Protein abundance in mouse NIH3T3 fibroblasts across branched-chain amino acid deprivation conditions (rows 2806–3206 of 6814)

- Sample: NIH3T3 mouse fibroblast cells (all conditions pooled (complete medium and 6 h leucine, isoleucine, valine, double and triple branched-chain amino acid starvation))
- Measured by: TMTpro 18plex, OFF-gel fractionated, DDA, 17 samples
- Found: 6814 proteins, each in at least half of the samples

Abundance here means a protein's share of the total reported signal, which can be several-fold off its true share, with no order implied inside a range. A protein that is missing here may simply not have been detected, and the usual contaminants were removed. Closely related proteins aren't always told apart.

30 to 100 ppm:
symbol,protein name
Aars2,"Alanine--tRNA ligase, mitochondrial"
Aasdhppt,L-aminoadipate-semialdehyde dehydrogenase-phosphopantetheinyl transferase
Abcb7,"Iron-sulfur clusters transporter ABCB7, mitochondrial"
Acad8,"Isobutyryl-CoA dehydrogenase, mitochondrial"
Acp2,Lysosomal acid phosphatase
Adar,Double-stranded RNA-specific adenosine deaminase
Aen,Apoptosis-enhancing nuclease
Afg3l1,Mitochondrial inner membrane m-AAA protease component AFG3L1
Agl,Glycogen debranching enzyme
Agpat5,1-acyl-sn-glycerol-3-phosphate acyltransferase epsilon
Aida,"Axin interactor, dorsalization-associated protein"
Akap13,A-kinase anchor protein 13
Akr1c13,Aldo-keto reductase family 1 member C13
Akr7a2,Aflatoxin B1 aldehyde reductase member 2
Amacr,Alpha-methylacyl-CoA racemase
Anapc2,Anaphase-promoting complex subunit 2
Ap2s1,AP-2 complex subunit sigma
Apip,Methylthioribulose-1-phosphate dehydratase
App,Amyloid-beta A4 protein
Appl1,DCC-interacting protein 13-alpha
Arhgap31,Rho GTPase-activating protein 31
Arhgap35,Rho GTPase-activating protein 35
Arhgap5,Rho GTPase-activating protein 5
Arpin,Arpin
Aspscr1,Tether containing UBX domain for GLUT4
Atad2,ATPase family AAA domain-containing protein 2
Atg16l1,Autophagy-related protein 16-1
Atg3,Ubiquitin-like-conjugating enzyme ATG3
Atg7,Ubiquitin-like modifier-activating enzyme ATG7
Atox1,Copper transport protein ATOX1
Atp5f1e,"ATP synthase F(1) complex subunit epsilon, mitochondrial"
Atrip,ATR-interacting protein
Aurka,Aurora kinase A
Aven,Cell death regulator Aven
Babam1,BRISC and BRCA1-A complex member 1
Bax,Apoptosis regulator BAX
Bccip,BRCA2 and CDKN1A-interacting protein
Bckdk,Protein-serine/threonine kinase
Bmi1,Polycomb complex protein BMI-1
Bnip1,Vesicle transport protein SEC20
Brcc3,Lys-63-specific deubiquitinase BRCC36
Brd2,Bromodomain-containing protein 2
Cacul1,CDK2-associated and cullin domain-containing protein 1
Casc3,Protein CASC3
Ccdc186,Coiled-coil domain-containing protein 186
Ccdc50,Coiled-coil domain-containing protein 50
Cd151,CD151 antigen
Cdc16,Cell division cycle protein 16 homolog
Cdc34,Ubiquitin-conjugating enzyme E2 R1
Cdc42bpa,non-specific serine/threonine protein kinase
Cdca5,Sororin
Cdca8,Borealin
Cdk14,Cyclin-dependent kinase 14
Cdk5rap2,CDK5 regulatory subunit-associated protein 2
Cdkn2aipnl,CDKN2AIP N-terminal-like protein
Cetn2,Centrin-2
Chmp2a,Charged multivesicular body protein 2a
Ciao1,Probable cytosolic iron-sulfur protein assembly protein CIAO1
Clpb,Mitochondrial disaggregase
Cnot2,CCR4-NOT transcription complex subunit 2
Cnpy3,Protein canopy homolog 3
Cog6,Conserved oligomeric Golgi complex subunit 6
Col23a1,Collagen alpha-1(XXIII) chain
Col4a1,Collagen alpha-1(IV) chain
Col4a2,Collagen alpha-2(IV) chain
Commd2,COMM domain-containing protein 2
Comtd1,Catechol O-methyltransferase domain-containing protein 1
Cr1l,Complement component receptor 1-like protein
Crat,Carnitine O-acetyltransferase
Ctbp1,C-terminal-binding protein 1
Ctcf,Transcriptional repressor CTCF
Ctdspl2,CTD small phosphatase-like protein 2
Cyth3,Cytohesin-3
Dap,Death-associated protein 1
Dcun1d5,DCN1-like protein
Ddx50,ATP-dependent RNA helicase DDX50
Ddx51,ATP-dependent RNA helicase DDX51
Dglucy,"D-glutamate cyclase, mitochondrial"
Dhrs13,Dehydrogenase/reductase SDR family member 13
Dhx8,ATP-dependent RNA helicase DHX8
Dnajb12,DnaJ homolog subfamily B member 12
Dnmbp,Dynamin-binding protein
Dnttip1,Deoxynucleotidyltransferase terminal-interacting protein 1
Dph5,Diphthine methyl ester synthase
Drap1,Dr1-associated corepressor
Dvl2,Segment polarity protein dishevelled homolog DVL-2
Dynlrb1,Dynein light chain roadblock
Dynlt1,Dynein light chain Tctex-type 1
Ehmt1,Histone-lysine N-methyltransferase EHMT1
Eif1ad,Probable RNA-binding protein EIF1AD
Eif1ax,"Eukaryotic translation initiation factor 1A, X-chromosomal"
Eif2ak2,"Interferon-induced, double-stranded RNA-activated protein kinase"
Eif4a2,Eukaryotic initiation factor 4A-II
Ell,RNA polymerase II elongation factor ELL
Emc10,ER membrane protein complex subunit 10
Emc3,ER membrane protein complex subunit 3
Emd,Emerin
Endod1,Endonuclease domain-containing 1 protein
Epb41l1,Band 4.1-like protein 1
Erg28,Ergosterol biosynthetic protein 28 homolog
Exoc2,Exocyst complex component 2
Exoc6b,Exocyst complex component 6B
Exoc7,Exocyst complex component 7
Exoc8,Exocyst complex component 8
Exosc2,Exosome complex component RRP4
Exosc5,Exosome complex component RRP46
Exosc8,Exosome complex component RRP43
Exosc9,Exosome complex component RRP45
Fads2,Acyl-CoA 6-desaturase
Fam104a,"Family with sequence similarity 104, member A"
Fam107b,Protein FAM107B
Fastkd2,"FAST kinase domain-containing protein 2, mitochondrial"
Fastkd5,"FAST kinase domain-containing protein 5, mitochondrial"
Fbxo6,F-box only protein 6
Fdx1,"Adrenodoxin, mitochondrial"
Fech,Ferrochelatase
Fip1l1,Pre-mRNA 3'-end-processing factor FIP1
Fis1,Mitochondrial fission 1 protein
Fkbp7,Peptidyl-prolyl cis-trans isomerase FKBP7
Fn3krp,Ketosamine-3-kinase
Fnbp4,Formin-binding protein 4
Frg1,Protein FRG1
Fzd7,Frizzled-7
Gabpa,GA-binding protein alpha chain
Galk2,N-acetylgalactosamine kinase
Galnt1,Polypeptide N-acetylgalactosaminyltransferase 1
Gemin4,Gem (Nuclear organelle) associated protein 4
Gins3,DNA replication complex GINS protein PSF3
Glb1,Beta-galactosidase
Gm21992,Predicted gene 21992
Gmpr2,GMP reductase 2
Gnpda1,Glucosamine-6-phosphate deaminase 1
Gpatch11,G patch domain-containing protein 11
Gpatch4,G patch domain-containing protein 4
Gphn,Gephyrin
Gtse1,G2 and S phase-expressed protein 1
Gys1,"Glycogen [starch] synthase, muscle"
H2az2,Histone H2A.V
Hacd2,Very-long-chain (3R)-3-hydroxyacyl-CoA dehydratase 2
Hagh,"Hydroxyacylglutathione hydrolase, mitochondrial"
Hars2,histidine--tRNA ligase
Haus7,HAUS augmin-like complex subunit 7
Haus8,HAUS augmin-like complex subunit 8
Hbs1l,HBS1-like protein
Hccs,Holocytochrome c-type synthase
Herc2,E3 ubiquitin-protein ligase HERC2
Hibadh,"3-hydroxyisobutyrate dehydrogenase, mitochondrial"
Hmgb3,High mobility group protein B3
Hs2st1,Heparan sulfate 2-O-sulfotransferase 1
Hsd17b7,3beta-hydroxysteroid 3-dehydrogenase
Hspa13,Heat shock 70 kDa protein 13
Htra2,"Serine protease HTRA2, mitochondrial"
Hyi,Putative hydroxypyruvate isomerase
Ifrd1,Interferon-related developmental regulator 1
Il1rap,Interleukin-1 receptor accessory protein
Incenp,Inner centromere protein
Ints4,Integrator complex subunit 4
Ipo8,Importin-8
Irf2bp1,Interferon regulatory factor 2-binding protein 1
Itch,E3 ubiquitin-protein ligase Itchy
Itgb7,Integrin beta-7
Itpa,Inosine triphosphate pyrophosphatase
Iws1,Protein IWS1 homolog
Jmjd1c,Probable JmjC domain-containing histone demethylation protein 2C
Kank2,KN motif and ankyrin repeat domain-containing protein 2
Kcnn4,Intermediate conductance calcium-activated potassium channel protein 4
Kctd4,BTB/POZ domain-containing protein KCTD4
Keap1,Kelch-like ECH-associated protein 1
Kif20a,Kinesin-like protein KIF20A
Kif3b,Kinesin-like protein KIF3B
Kirrel1,Kin of IRRE-like protein 1
Kpna6,Importin subunit alpha
Kras,GTPase KRas
L2hgdh,"L-2-hydroxyglutarate dehydrogenase, mitochondrial"
Laptm4a,Lysosomal-associated transmembrane protein 4A
Lemd2,LEM domain-containing protein 2
Lhfpl2,LHFPL tetraspan subfamily member 2 protein
Lox,Protein-lysine 6-oxidase
Lrrc41,Leucine-rich repeat-containing protein 41
Lyrm4,LYR motif-containing protein 4
Maco1,Macoilin
Mafk,Transcription factor MafK
Map2k4,Dual specificity mitogen-activated protein kinase kinase 4
Mars2,"Methionine--tRNA ligase, mitochondrial"
Max,Protein max
Mfn1,Mitofusin-1
Mgat1,"Alpha-1,3-mannosyl-glycoprotein 2-beta-N-acetylglucosaminyltransferase"
Mia2,Melanoma inhibitory activity protein 2
Micu1,"Calcium uptake protein 1, mitochondrial"
Mien1,Migration and invasion enhancer 1
Mms19,MMS19 nucleotide excision repair protein homolog
Morf4l2,Mortality factor 4-like protein 2
Mov10,Putative helicase MOV-10
Mphosph6,M-phase phosphoprotein 6
Mpi,Mannose-6-phosphate isomerase
Mrpl21,Large ribosomal subunit protein bL21m
Mrpl3,Large ribosomal subunit protein uL3m
Mrpl4,Large ribosomal subunit protein uL4m
Mrpl40,Large ribosomal subunit protein mL40
Mrps10,Small ribosomal subunit protein uS10m
Mrps17,Small ribosomal subunit protein uS17m
Mrps28,Small ribosomal subunit protein bS1m
Mrps9,Small ribosomal subunit protein uS9m
Msi2,RNA-binding protein Musashi homolog 2
Msmo1,Methylsterol monooxygenase 1
Mtch1,Mitochondrial carrier homolog 1
Mtmr2,"Phosphatidylinositol-3,5-bisphosphate 3-phosphatase"
Mtpap,"Poly(A) RNA polymerase, mitochondrial"
Mxra7,Matrix-remodeling-associated protein 7
Myd88,Myeloid differentiation primary response protein MyD88
Myo1d,Unconventional myosin-Id
Naa35,"N-alpha-acetyltransferase 35, NatC auxiliary subunit"
Nav1,Neuron navigator 1
Naxe,NAD(P)H-hydrate epimerase
Nck1,SH2/SH3 adapter protein Nck1
Ncoa4,Nuclear receptor coactivator 4
Ncor2,Nuclear receptor corepressor 2
Ndfip1,NEDD4 family-interacting protein 1
Ndufa13,NADH dehydrogenase [ubiquinone] 1 alpha subcomplex subunit 13
Ndufb10,NADH dehydrogenase [ubiquinone] 1 beta subcomplex subunit 10
Ndufs2,"NADH dehydrogenase [ubiquinone] iron-sulfur protein 2, mitochondrial"
Nelfcd,Negative elongation factor D
Nfkbib,NF-kappa-B inhibitor beta
Nfyc,Nuclear transcription factor Y subunit gamma
Nipsnap1,Protein NipSnap homolog 1
Nipsnap2,Glioblastoma amplified sequence
Nol8,Nucleolar protein 8
Nol9,Polynucleotide 5'-hydroxyl-kinase NOL9
Nr3c1,Glucocorticoid receptor
Nsun4,5-cytosine rRNA methyltransferase NSUN4
Nudt16l1,Tudor-interacting repair regulator protein
Nudt4,Diphosphoinositol polyphosphate phosphohydrolase 2
Nup43,Nucleoporin Nup43
Nxn,Nucleoredoxin
Ostc,Oligosaccharyltransferase complex subunit OSTC
Otulin,Ubiquitin thioesterase otulin
P2rx4,P2X purinoceptor
P3h1,Prolyl 3-hydroxylase 1
Paf1,RNA polymerase II-associated factor 1 homolog
Parg,poly(ADP-ribose) glycohydrolase
Paxbp1,PAX3- and PAX7-binding protein 1
Pcdh19,Protocadherin-19
Pcdhgc3,Protocadherin gamma C3
Pcf11,Pre-mRNA cleavage complex 2 protein Pcf11
Pdzd8,PDZ domain-containing protein 8
Pdzrn3,E3 ubiquitin-protein ligase PDZRN3
Pef1,Peflin
Pfn2,Profilin-2
Pgs1,"CDP-diacylglycerol--glycerol-3-phosphate 3-phosphatidyltransferase, mitochondrial"
Phc2,Polyhomeotic-like protein 2
Phf14,PHD finger protein 14
Phlda3,Pleckstrin homology-like domain family A member 3
Pign,GPI ethanolamine phosphate transferase 1
Pigt,GPI-anchor transamidase component PIGT
Pih1d1,PIH1 domain-containing protein 1
Pik3r4,Phosphoinositide 3-kinase regulatory subunit 4
Plekhb2,Pleckstrin homology domain-containing family B member 2
Plpp1,Phospholipid phosphatase 1
Polr1e,DNA-directed RNA polymerase I subunit RPA49
Polr2k,"DNA-directed RNA polymerases I, II, and III subunit RPABC4"
Pom121,Nuclear envelope pore membrane protein POM 121
Ppil4,Peptidyl-prolyl cis-trans isomerase-like 4
Ppp1r14b,Protein phosphatase 1 regulatory subunit 14B
Ppp1r8,Nuclear inhibitor of protein phosphatase 1
Ppp1r9b,Neurabin-2
Praf2,PRA1 family protein 2
Preb,Guanine nucleotide-exchange factor SEC12
Prl2c2,Prolactin-2C2
Prpf39,Pre-mRNA-processing factor 39
Prune2,Protein prune homolog 2
Ptar1,Protein prenyltransferase alpha subunit repeat-containing 1
Ptbp2,Polypyrimidine tract-binding protein 2
Pter,N-acetyltaurine hydrolase
Ptpmt1,Phosphatidylglycerophosphatase and protein-tyrosine phosphatase 1
Pum1,Pumilio homolog 1
Pus1,Pseudouridylate synthase 1 homolog
Pxn,Paxillin
Q9CWU4,UPF0690 protein C1orf52 homolog
Rab23,Ras-related protein Rab-23
Rad18,RING-type E3 ubiquitin transferase
Rasa1,RAS p21 protein activator 1
Rassf1,Ras association domain-containing protein 1
Rbm34,RNA-binding protein 34
Rbm5,RNA-binding protein 5
Reps1,RalBP1-associated Eps domain-containing protein 1
Riok3,Serine/threonine-protein kinase RIO3
Rmdn3,Regulator of microtubule dynamics protein 3
Rnaseh2b,Ribonuclease H2 subunit B
Rpa3,Replication protein A 14 kDa subunit
Rpl37a,Large ribosomal subunit protein eL43
Rpl7l1,Large ribosomal subunit protein uL30-like 1
Rpp30,Ribonuclease P protein subunit p30
Rpp40,Ribonuclease P protein subunit p40
Rps19bp1,Active regulator of SIRT1
Rptor,Regulatory-associated protein of mTOR
Rrp8,Ribosomal RNA-processing protein 8
Rufy2,RUN and FYVE domain-containing protein 2
Rybp,RING1 and YY1-binding protein
S100a13,Protein S100-A13
Sar1b,Small COPII coat GTPase SAR1B
Sbno1,Protein strawberry notch homolog 1
Scamp1,Secretory carrier-associated membrane protein 1
Sdc1,Syndecan-1
Sde2,Splicing regulator SDE2
Sec24a,Protein transport protein Sec24A
Sephs1,"Selenide, water dikinase 1"
Septin10,Septin-10
Setd2,Histone-lysine N-methyltransferase SETD2
Setd3,Actin-histidine N-methyltransferase
Sf3b5,Splicing factor 3B subunit 5
Sh3glb2,Endophilin-B2
Shoc2,Leucine-rich repeat protein SHOC-2
Sipa1l3,Signal-induced proliferation-associated 1-like protein 3
Slc4a7,Anion exchange protein
Slc5a3,Sodium/myo-inositol cotransporter
Slu7,Pre-mRNA-splicing factor SLU7
Smad2,Mothers against decapentaplegic homolog
Smap1,Stromal membrane-associated protein 1
Smarcd2,SWI/SNF-related matrix-associated actin-dependent regulator of chromatin subfamily D member 2
Smyd5,Protein-lysine N-trimethyltransferase SMYD5
Snf8,Vacuolar-sorting protein SNF8
Snx15,Sorting nexin-15
Spcs3,Signal peptidase complex subunit 3
Spen,Msx2-interacting protein
Spout1,28S rRNA (uridine-N(3))-methyltransferase
Srbd1,S1 RNA-binding domain-containing protein 1
Srek1,Splicing regulatory glutamine/lysine-rich protein 1
Srp19,Signal recognition particle 19 kDa protein
Stag1,Cohesin subunit SA
Stambpl1,AMSH-like protease
Stard13,StAR-related lipid transfer protein 13
Stx12,Syntaxin-12
Stx7,Syntaxin-7
Stx8,Syntaxin-8
Stxbp3,Syntaxin-binding protein 3
Sumf2,Inactive C-alpha-formylglycine-generating enzyme 2
Supv3l1,"ATP-dependent RNA helicase SUPV3L1, mitochondrial"
Surf4,Surfeit locus protein 4
Svil,Supervillin
Syvn1,RING-type E3 ubiquitin transferase
Taco1,Translational activator of cytochrome c oxidase 1
Tanc1,Protein TANC1
Tarbp2,RISC-loading complex subunit TARBP2
Tbc1d10a,TBC1 domain family member 10A
Tbc1d8,TBC1 domain family member 8
Tbc1d8b,TBC1 domain family member 8B
Tbl2,Transducin beta-like protein 2
Tcf25,Ribosome quality control complex subunit TCF25
Tgm2,Protein-glutamine gamma-glutamyltransferase 2
Tgoln1,Trans-Golgi network integral membrane protein 1
Thoc1,THO complex subunit 1
Tmcc3,Transmembrane and coiled-coil domain protein 3
Tmed3,Transmembrane emp24 domain-containing protein 3
Tmem106b,Transmembrane protein 106B
Tmem11,"Transmembrane protein 11, mitochondrial"
Tmem167a,Protein kish-A
Tmem168,Transmembrane protein 168
Tmem30a,Cell cycle control protein 50A
Tmem97,Sigma intracellular receptor 2
Tmx2,Thioredoxin-related transmembrane protein 2
Tnpo2,Transportin-2
Tnrc6b,Trinucleotide repeat-containing gene 6B protein
Tom1l2,TOM1-like protein 2
Tomm22,Mitochondrial import receptor subunit TOM22 homolog
Tor1aip2,Torsin-1A-interacting protein 2
Tor1b,Torsin-1B
Tpp1,Tripeptidyl-peptidase 1
Trappc4,Trafficking protein particle complex subunit 4
Trmt10a,tRNA methyltransferase 10 homolog A
Trp53bp1,Transformation-related protein 53-binding protein 1
Ttc12,Tetratricopeptide repeat protein 12
Ttc9c,Tetratricopeptide repeat protein 9C
Tut1,Speckle targeted PIP5K1A-regulated poly(A) polymerase
Txndc17,Thioredoxin domain-containing protein 17
Ube2g2,Ubiquitin-conjugating enzyme E2 G2
Ube2j1,Ubiquitin-conjugating enzyme E2 J1
Ube2q1,Ubiquitin-conjugating enzyme E2 Q1
Ube2v2,Ubiquitin-conjugating enzyme E2 variant 2
Ublcp1,Ubiquitin-like domain-containing CTD phosphatase 1
Ufc1,Ubiquitin-fold modifier-conjugating enzyme 1
Upf2,Regulator of nonsense transcripts 2
Uprt,Uracil phosphoribosyltransferase homolog
Urod,Uroporphyrinogen decarboxylase
Vasn,Vasorin
Vps37b,Vacuolar protein sorting-associated protein 37B
Vps4a,Vacuolar protein sorting-associated protein 4A
Wbp2,WW domain-binding protein 2
Wbp4,WW domain-binding protein 4
Wfs1,Wolframin
Xpo6,Exportin-6
Xrcc1,DNA repair protein XRCC1
Yap1,Transcriptional coactivator YAP1
Zbed5,Coiled-coil-helix-coiled-coil-helix domain-containing 2-like
Zbtb8os,Protein archease
Zc3h7a,Zinc finger CCCH type-containing 7 A
Zfp36l2,mRNA decay activator protein ZFP36L2
Zfyve19,Abscission/NoCut checkpoint regulator
Zmym4,Zinc finger MYM-type protein 4
Znhit6,Box C/D snoRNA protein 1
Zwilch,Protein zwilch
Zzef1,Zinc finger ZZ-type and EF-hand domain-containing protein 1